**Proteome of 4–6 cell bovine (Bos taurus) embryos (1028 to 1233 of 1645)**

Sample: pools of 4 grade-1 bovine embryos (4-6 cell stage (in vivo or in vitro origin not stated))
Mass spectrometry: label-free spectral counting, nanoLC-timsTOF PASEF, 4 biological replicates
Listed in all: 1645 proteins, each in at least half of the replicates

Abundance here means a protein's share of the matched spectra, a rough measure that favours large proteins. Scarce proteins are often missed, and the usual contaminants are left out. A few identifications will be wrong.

| Rank | Gene | Description | Abundance (ppm) | Seen in |
| --- | --- | --- | --- | --- |
| 1028 | CFDP2 | Craniofacial development protein 2 | 180 | 4/4 |
| 1029 | SKIV2L | SKI2 subunit of superkiller complex | 180 | 4/4 |
| 1030 | TRIM33 | Tripartite motif containing 33 | 180 | 4/4 |
| 1031 | RRAS2 | RAS related 2 | 180 | 4/4 |
| 1032 | PEX3 | Peroxisomal biogenesis factor 3 | 180 | 4/4 |
| 1033 | TXNRD2 | Thioredoxin reductase 2, mitochondrial | 180 | 4/4 |
| 1034 | ACTR1B | Beta-centractin | 180 | 3/4 |
| 1035 | FUNDC2 | FUN14 domain-containing protein 2 | 180 | 4/4 |
| 1036 | OSBP | Oxysterol-binding protein | 180 | 3/4 |
| 1037 | VIM | Vimentin | 180 | 4/4 |
| 1038 | TALDO1 | Transaldolase | 180 | 4/4 |
| 1039 | LOC780968 | RING-type domain-containing protein | 180 | 4/4 |
| 1040 | RAD23B | UV excision repair protein RAD23 homolog B | 180 | 4/4 |
| 1041 | PSMB2 | Proteasome subunit beta type-2 | 180 | 3/4 |
| 1042 | CSE1L | Exportin-2 | 180 | 4/4 |
| 1043 | GDAP1 | Ganglioside-induced differentiation-associated protein 1 | 180 | 4/4 |
| 1044 | ABCF1 | ATP binding cassette subfamily F member 1 | 180 | 3/4 |
| 1045 | NDUFA2 | NADH dehydrogenase [ubiquinone] 1 alpha subcomplex subunit 2 | 180 | 4/4 |
| 1046 | RPS6 | Small ribosomal subunit protein eS6 | 180 | 4/4 |
| 1047 | CHGA | Chromogranin-A | 170 | 4/4 |
| 1048 | PFDN2 | Prefoldin subunit 2 | 170 | 4/4 |
| 1049 | CCZ1 | Vacuolar fusion protein CCZ1 homolog | 170 | 4/4 |
| 1050 | DYNLT1 | Dynein light chain Tctex-type 1 | 170 | 4/4 |
| 1051 | MCM3 | DNA replication licensing factor MCM3 | 170 | 4/4 |
| 1052 | S100B | Protein S100-B | 170 | 3/4 |
| 1053 | HNRNPD | Heterogeneous nuclear ribonucleoprotein D | 170 | 4/4 |
| 1054 | UXS1 | UDP-glucuronate decarboxylase 1 | 170 | 4/4 |
| 1055 | ARPC1B | Actin-related protein 2/3 complex subunit 1B | 170 | 4/4 |
| 1056 | SERPINA5 | Plasma serine protease inhibitor | 170 | 4/4 |
| 1057 | CFB | Complement factor B | 170 | 4/4 |
| 1058 | CENPV | CENP-V/GFA domain-containing protein | 170 | 4/4 |
| 1059 | BCKDHA | 2-oxoisovalerate dehydrogenase subunit alpha, mitochondrial | 170 | 4/4 |
| 1060 | GSN | Gelsolin | 170 | 4/4 |
| 1061 | RPL8 | Large ribosomal subunit protein uL2 | 170 | 4/4 |
| 1062 | PDAP1 | PDGFA associated protein 1 | 170 | 4/4 |
| 1063 | MFN2 | Mitofusin 2 | 170 | 4/4 |
| 1064 | DNAJC5 | DnaJ homolog subfamily C member 5 | 170 | 4/4 |
| 1065 | AMACR | Alpha-methylacyl-CoA racemase | 170 | 4/4 |
| 1066 | TNPO1 | Transportin-1 | 170 | 3/4 |
| 1067 | IDH3G | Isocitrate dehydrogenase [NAD] subunit gamma, mitochondrial | 170 | 3/4 |
| 1068 | CDCA8 | CDCA8 protein | 170 | 4/4 |
| 1069 | DTD1 | D-aminoacyl-tRNA deacylase 1 | 170 | 4/4 |
| 1070 | GPX1 | Glutathione peroxidase 1 | 170 | 3/4 |
| 1071 | SLC25A3 | Solute carrier family 25 member 3 | 170 | 4/4 |
| 1072 | DLGAP5 | DLG associated protein 5 | 170 | 4/4 |
| 1073 | FAM162A | Protein FAM162A | 170 | 4/4 |
| 1074 | TXNDC9 | Thioredoxin domain-containing protein 9 | 170 | 4/4 |
| 1075 | CSNK2A2 | Casein kinase II subunit alpha' | 170 | 4/4 |
| 1076 | NDUFA4 | Cytochrome c oxidase subunit NDUFA4 | 170 | 4/4 |
| 1077 | ACP1 | Low molecular weight phosphotyrosine protein phosphatase | 170 | 4/4 |
| 1078 | SPECC1L | Cytospin-A | 170 | 3/4 |
| 1079 | H1-3/H1-2 | Histone H1.3 | 170 | 4/4 |
| 1080 | PLB1 | Phospholipase B1 | 170 | 4/4 |
| 1081 | MIF | Macrophage migration inhibitory factor | 170 | 3/4 |
| 1082 | ATIC | Bifunctional purine biosynthesis protein ATIC | 170 | 3/4 |
| 1083 | ATP8A1 | Probable phospholipid-transporting ATPase IA | 170 | 4/4 |
| 1084 | NDUFAF3 | NADH dehydrogenase [ubiquinone] 1 alpha subcomplex assembly factor 3 | 170 | 3/4 |
| 1085 | NUBPL | Nucleotide binding protein like | 170 | 4/4 |
| 1086 | ERGIC2 | ERGIC and golgi 2 | 170 | 3/4 |
| 1087 | MCM7 | DNA replication licensing factor MCM7 | 170 | 3/4 |
| 1088 | EEF1E1 | Eukaryotic translation elongation factor 1 epsilon 1 | 170 | 4/4 |
| 1089 | SERINC1 | Serine incorporator 1 | 170 | 3/4 |
| 1090 | ECI1 | Enoyl-CoA delta isomerase 1 | 170 | 4/4 |
| 1091 | SERPINA3-5 | Serpin A3-5 | 170 | 4/4 |
| 1092 | HACD3 | Very-long-chain (3R)-3-hydroxyacyl-CoA dehydratase 3 | 170 | 3/4 |
| 1093 | NDUFA13 | NADH dehydrogenase [ubiquinone] 1 alpha subcomplex subunit 13 | 170 | 3/4 |
| 1094 | GJA1 | Gap junction alpha-1 protein | 170 | 4/4 |
| 1095 | RPL36 | Large ribosomal subunit protein eL36 | 170 | 3/4 |
| 1096 | WASHC3 | WASH complex subunit 3 | 170 | 4/4 |
| 1097 | P02081 | Hemoglobin fetal subunit beta | 160 | 2/4 |
| 1098 | RPS10 | Small ribosomal subunit protein eS10 | 160 | 4/4 |
| 1099 | LOC515333 | ATP binding cassette subfamily C member 4 | 160 | 4/4 |
| 1100 | ASNS | Asparagine synthetase [glutamine-hydrolyzing] | 160 | 3/4 |
| 1101 | CD55 | Uncharacterized protein | 160 | 4/4 |
| 1102 | PGRMC1 | Membrane-associated progesterone receptor component 1 | 160 | 4/4 |
| 1103 | TMED3 | Transmembrane p24 trafficking protein 3 | 160 | 4/4 |
| 1104 | SRPK1 | SRSF protein kinase 1 | 160 | 4/4 |
| 1105 | AP1B1 | AP complex subunit beta | 160 | 4/4 |
| 1106 | LSM3 | U6 snRNA-associated Sm-like protein LSm3 | 160 | 4/4 |
| 1107 | PGAM1 | Phosphoglycerate mutase 1 | 160 | 3/4 |
| 1108 | CIT | Citron Rho-interacting kinase | 160 | 4/4 |
| 1109 | OS9 | Protein OS-9 | 160 | 4/4 |
| 1110 | UQCC2 | Ubiquinol-cytochrome c reductase complex assembly factor 2 | 160 | 3/4 |
| 1111 | PSMB6 | Proteasome subunit beta type-6 | 160 | 4/4 |
| 1112 | NDUFB10 | NADH dehydrogenase [ubiquinone] 1 beta subcomplex subunit 10 | 160 | 4/4 |
| 1113 | PPA1 | Inorganic pyrophosphatase | 160 | 4/4 |
| 1114 | ALPL | Alkaline phosphatase, tissue-nonspecific isozyme | 160 | 4/4 |
| 1115 | MLYCD | MLYCD protein | 160 | 4/4 |
| 1116 | IDI1 | Isopentenyl-diphosphate Delta-isomerase 1 | 150 | 4/4 |
| 1117 | HK1 | Hexokinase | 150 | 4/4 |
| 1118 | NBAS | NBAS subunit of NRZ tethering complex | 150 | 4/4 |
| 1119 | SH3BP1 | SH3 domain binding protein 1 | 150 | 4/4 |
| 1120 | DAG1 | Dystroglycan 1 | 150 | 4/4 |
| 1121 | U2AF2 | U2 snRNP auxiliary factor large subunit | 150 | 3/4 |
| 1122 | SYNCRIP | Synaptotagmin binding cytoplasmic RNA interacting protein | 150 | 3/4 |
| 1123 | ATP6V1G1 | V-type proton ATPase subunit G 1 | 150 | 4/4 |
| 1124 | ELOC | Elongin-C | 150 | 3/4 |
| 1125 | NOTCH2 | Uncharacterized protein | 150 | 4/4 |
| 1126 | LOC107131172 | Hemoglobin fetal subunit beta | 150 | 2/4 |
| 1127 | SET | SET nuclear oncogene | 150 | 2/4 |
| 1128 | A8E4P2 | Phenylalanyl-tRNA synthetase beta subunit | 150 | 2/4 |
| 1129 | TSC1 | TSC complex subunit 1 | 150 | 4/4 |
| 1130 | NIF3L1 | NIF3-like protein 1 | 150 | 4/4 |
| 1131 | NDUFB4 | NADH dehydrogenase [ubiquinone] 1 beta subcomplex subunit 4 | 150 | 3/4 |
| 1132 | KRT18 | Keratin 18 | 150 | 4/4 |
| 1133 | HACL1 | 2-hydroxyacyl-CoA lyase 1 | 150 | 4/4 |
| 1134 | TUBGCP2 | Gamma-tubulin complex component | 150 | 4/4 |
| 1135 | LSM1 | U6 snRNA-associated Sm-like protein LSm1 | 150 | 4/4 |
| 1136 | TMEM106A | Transmembrane protein 106A | 150 | 4/4 |
| 1137 | SRSF7 | Serine/arginine-rich splicing factor 7 | 150 | 3/4 |
| 1138 | PSAP | Prosaposin | 150 | 3/4 |
| 1139 | ARMC1 | Armadillo repeat-containing protein 1 | 150 | 3/4 |
| 1140 | SNX9 | Sorting nexin | 150 | 3/4 |
| 1141 | B3GLCT | Beta 3-glucosyltransferase | 140 | 3/4 |
| 1142 | DHCR24 | Delta(24)-sterol reductase | 140 | 4/4 |
| 1143 | NUDT16 | U8 snoRNA-decapping enzyme | 140 | 4/4 |
| 1144 | CHMP5 | Charged multivesicular body protein 5 | 140 | 4/4 |
| 1145 | TMEM14C | Transmembrane protein 14C | 140 | 4/4 |
| 1146 | SFXN3 | Sideroflexin-3 | 140 | 3/4 |
| 1147 | MT-ATP8 | ATP synthase F(0) complex subunit 8 | 140 | 3/4 |
| 1148 | CSNK2B | Casein kinase II subunit beta | 140 | 4/4 |
| 1149 | LAMTOR3 | Ragulator complex protein LAMTOR3 | 140 | 4/4 |
| 1150 | STT3B | Dolichyl-diphosphooligosaccharide--protein glycotransferase | 140 | 3/4 |
| 1151 | TCL1B | TCL1 family AKT coactivator B | 140 | 4/4 |
| 1152 | BCAT1 | Branched-chain-amino-acid aminotransferase | 140 | 3/4 |
| 1153 | FXN | Frataxin, mitochondrial | 140 | 4/4 |
| 1154 | RIF1 | Replication timing regulatory factor 1 | 140 | 4/4 |
| 1155 | TAMM41 | Phosphatidate cytidylyltransferase, mitochondrial | 140 | 3/4 |
| 1156 | RHOT2 | Mitochondrial Rho GTPase 2 | 140 | 3/4 |
| 1157 | GARS1 | Diadenosine tetraphosphate synthetase | 140 | 3/4 |
| 1158 | ACOT8 | Acyl-CoA thioesterase 8 | 140 | 4/4 |
| 1159 | LUM | Lumican | 140 | 4/4 |
| 1160 | RAC1 | Ras-related C3 botulinum toxin substrate 1 | 140 | 3/4 |
| 1161 | SDF2L1 | Stromal cell-derived factor 2-like protein 1 | 140 | 4/4 |
| 1162 | RPL22 | Uncharacterized protein | 140 | 4/4 |
| 1163 | CAP1 | Adenylyl cyclase-associated protein 1 | 140 | 3/4 |
| 1164 | BROX | BRO1 domain- and CAAX motif-containing protein | 140 | 4/4 |
| 1165 | CNPY4 | Protein canopy homolog 4 | 140 | 4/4 |
| 1166 | TPD52 | Uncharacterized protein | 140 | 4/4 |
| 1167 | CAPZA2 | F-actin-capping protein subunit alpha-2 | 140 | 4/4 |
| 1168 | VPS29 | Vacuolar protein sorting-associated protein 29 | 140 | 4/4 |
| 1169 | AP3B1 | AP-3 complex subunit beta-1 | 140 | 4/4 |
| 1170 | PCBD1 | Pterin-4-alpha-carbinolamine dehydratase | 140 | 4/4 |
| 1171 | RAE1 | mRNA export factor | 140 | 4/4 |
| 1172 | RPS20 | Small ribosomal subunit protein uS10 | 140 | 4/4 |
| 1173 | ZDHHC13 | Palmitoyltransferase | 140 | 4/4 |
| 1174 | F6R4P6 | (Bos taurus) 55 kDa protein | 140 | 4/4 |
| 1175 | LIN7C | Protein lin-7 homolog C | 140 | 4/4 |
| 1176 | A4GALT | Alpha-1,4-N-acetylglucosaminyltransferase | 140 | 4/4 |
| 1177 | NDUFAF7 | Protein arginine methyltransferase NDUFAF7, mitochondrial | 140 | 3/4 |
| 1178 | ITGB5 | Integrin beta-5 | 140 | 4/4 |
| 1179 | MANF | Mesencephalic astrocyte-derived neurotrophic factor | 140 | 4/4 |
| 1180 | SEC24C | SEC24 homolog C, COPII coat complex component | 140 | 3/4 |
| 1181 | RPS13 | Small ribosomal subunit protein uS15 | 140 | 4/4 |
| 1182 | PON2 | Serum paraoxonase/arylesterase 2 | 140 | 3/4 |
| 1183 | CSDE1 | Cold shock domain containing E1 | 140 | 4/4 |
| 1184 | NHSL1 | NHS like 1 | 140 | 4/4 |
| 1185 | ANKFY1 | Ankyrin repeat and FYVE domain containing 1 | 140 | 3/4 |
| 1186 | PFKP | ATP-dependent 6-phosphofructokinase | 140 | 3/4 |
| 1187 | RPS9 | Small ribosomal subunit protein uS4 | 140 | 3/4 |
| 1188 | ADIPOQ | Adiponectin | 140 | 4/4 |
| 1189 | OAT | Ornithine aminotransferase, mitochondrial | 140 | 3/4 |
| 1190 | GLS | Glutaminase | 140 | 3/4 |
| 1191 | SNX27 | Sorting nexin-27 | 140 | 3/4 |
| 1192 | KIF2C | Kinesin-like protein | 140 | 3/4 |
| 1193 | MCM6 | DNA replication licensing factor MCM6 | 140 | 3/4 |
| 1194 | SCYL1 | N-terminal kinase-like protein | 140 | 3/4 |
| 1195 | LETM1 | Mitochondrial proton/calcium exchanger protein | 140 | 4/4 |
| 1196 | LOC782688 | SET nuclear oncogene | 140 | 2/4 |
| 1197 | IPO5 | Importin 5 | 140 | 3/4 |
| 1198 | G5E513 | Ig mu chain C region | 140 | 3/4 |
| 1199 | LOC506828 | Pregnancy zone protein | 140 | 4/4 |
| 1200 | MPP5 | MAGUK p55 subfamily member 5 | 140 | 3/4 |
| 1201 | SRSF9 | SFRS9 protein | 130 | 3/4 |
| 1202 | EIF3F | Eukaryotic translation initiation factor 3 subunit F | 130 | 3/4 |
| 1203 | PNPT1 | Polynucleotide phosphorylase 1 | 130 | 4/4 |
| 1204 | GNAI3 | G protein subunit alpha i3 | 130 | 3/4 |
| 1205 | GPHN | Domain E | 130 | 4/4 |
| 1206 | PTGES3 | Prostaglandin E synthase 3 | 130 | 4/4 |
| 1207 | PDE12 | 2',5'-phosphodiesterase 12 | 130 | 4/4 |
| 1208 | RP2 | Protein XRP2 | 130 | 4/4 |
| 1209 | ADGRE5 | Adhesion G protein-coupled receptor E5 | 130 | 4/4 |
| 1210 | MCM4 | DNA helicase | 130 | 3/4 |
| 1211 | PDK2 | Protein-serine/threonine kinase | 130 | 3/4 |
| 1212 | GLT8D1 | Glycosyltransferase 8 domain-containing protein 1 | 130 | 4/4 |
| 1213 | MAN2B1 | Lysosomal alpha-mannosidase | 130 | 4/4 |
| 1214 | USP15 | Ubiquitin carboxyl-terminal hydrolase 15 | 130 | 4/4 |
| 1215 | PAIP1 | PAIP1 protein | 130 | 3/4 |
| 1216 | RPS24 | Small ribosomal subunit protein eS24 | 130 | 4/4 |
| 1217 | NDUFA9 | NADH dehydrogenase [ubiquinone] 1 alpha subcomplex subunit 9, mitochondrial | 130 | 3/4 |
| 1218 | RNF170 | E3 ubiquitin-protein ligase RNF170 | 130 | 4/4 |
| 1219 | FAM98A | Family with sequence similarity 98 member A | 130 | 3/4 |
| 1220 | PLA2G4F | Phospholipase A2 | 130 | 4/4 |
| 1221 | PSMD8 | 26S proteasome non-ATPase regulatory subunit 8 | 130 | 4/4 |
| 1222 | PSMB3 | Proteasome subunit beta type-3 | 130 | 3/4 |
| 1223 | GALNT2 | Polypeptide N-acetylgalactosaminyltransferase | 130 | 3/4 |
| 1224 | SUMO2 | Small ubiquitin-related modifier 2 | 130 | 4/4 |
| 1225 | EPCAM | Epithelial cell adhesion molecule | 130 | 3/4 |
| 1226 | NDUFS8 | NADH dehydrogenase [ubiquinone] iron-sulfur protein 8, mitochondrial | 130 | 3/4 |
| 1227 | PSMD14 | 26S proteasome regulatory subunit RPN11 | 130 | 3/4 |
| 1228 | LSM6 | LSM6 homolog, U6 small nuclear RNA and mRNA degradation associated | 130 | 4/4 |
| 1229 | FXR1 | RNA-binding protein FXR1 | 130 | 4/4 |
| 1230 | MTCH2 | Mitochondrial carrier homolog 2 | 130 | 4/4 |
| 1231 | PRXL2B | Prostamide/prostaglandin F synthase | 130 | 4/4 |
| 1232 | RPS12 | Small ribosomal subunit protein eS12 | 130 | 4/4 |
| 1233 | ATAD3 | ATPase family AAA domain-containing protein 3 | 130 | 4/4 |